## PRIM2 – DNA primase large subunit in Chlorocebus sabaeus

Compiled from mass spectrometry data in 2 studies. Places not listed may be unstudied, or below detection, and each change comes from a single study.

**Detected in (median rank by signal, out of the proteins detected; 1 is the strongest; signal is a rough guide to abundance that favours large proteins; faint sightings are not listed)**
- COS-7 cells | rank 1200 of 7900 (1 study)
- Vero E6 cells | rank 2300 of 6100 (1 study)
- Vero E6 cells (Chlorocebus sabaeus with Severe acute respiratory syndrome coronavirus 2) | rank 2600 of 6100 (1 study)